**Oreochromis niloticus cse1l (Exportin-2)**

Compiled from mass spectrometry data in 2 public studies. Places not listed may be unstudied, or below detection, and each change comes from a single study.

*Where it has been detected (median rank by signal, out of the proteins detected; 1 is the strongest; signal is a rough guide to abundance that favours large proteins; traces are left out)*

* sperm [no. 950 of 2700 (1 study)]
* gill (Oreochromis niloticus with Oreochromis aureus) [no. 1400 of 2200 (1 study)]
* gill cyst (Oreochromis niloticus with Oreochromis aureus with Myxobolus bejeranoi) [no. 1600 of 2300 (1 study)]